B4galt4 (Beta-1,4-galactosyltransferase 4), Mus musculus [Q9JJ04]

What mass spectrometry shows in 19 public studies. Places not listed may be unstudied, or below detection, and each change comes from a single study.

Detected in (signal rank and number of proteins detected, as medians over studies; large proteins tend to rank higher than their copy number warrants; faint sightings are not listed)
* intestinal epithelial cells [#2800 of 7300 (1 study)]
* sperm [#2400 of 4700 (2 studies, 1400 to 3400)]
* brain endothelial cells [#3100 of 7200 (1 study)]
* large intestine [#3100 of 7300 (1 study)]
* epididymal white adipose tissue [#2800 of 4400 (1 study)]
* podocytes [#3700 of 7400 (1 study)]
* colon epithelial cells [#3600 of 6800 (3 studies, 2000 to 4100)]
* colon epithelium (Mus musculus with Citrobacter rodentium) [#3500 of 6300 (1 study)]
* proximal colon [#3800 of 5900 (1 study)]
* neural progenitor cells [#4100 of 6300 (1 study)]
* microglia [#4800 of 7000 (1 study)]
* lung fibroblasts [#4900 of 7100 (1 study)]

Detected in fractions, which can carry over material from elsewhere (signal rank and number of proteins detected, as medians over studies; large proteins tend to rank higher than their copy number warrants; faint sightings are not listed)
* brain microvessels, microvascular fragments [#1900 of 9100 (1 study)]

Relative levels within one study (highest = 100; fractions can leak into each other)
* fractions of 4T1 cells: motile vesicles 100, 2800 g pellet 37, small extracellular vesicles 35, blebbisomes 16, down to large extracellular vesicles 8

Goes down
* 450 mOsm/l medium vs 350 mOsm/l control, both at 37 °C — quiescent primary lung fibroblasts from mice, grown to confluence in culture — 1.6× (n=2)
* Ndufs4 knockout vs non-targeting control — allograft tumors of mouse melanoma cells grown in C57BL/6 mice — 1.5× (n=4)
* cerulein-induced acute pancreatitis vs sham — pancreas of mice — 1.5× (n=6)
* treated vs untreated — proximal colon of mice — 1.7× (n=8)

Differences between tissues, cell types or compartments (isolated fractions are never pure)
* MoVes vs small EVs — extracellular vesicles from mouse 4T1 breast cancer cells — 3.1× higher (n=3)
* MoVes vs large EVs — extracellular vesicles from mouse 4T1 breast cancer cells — 11× higher (n=3)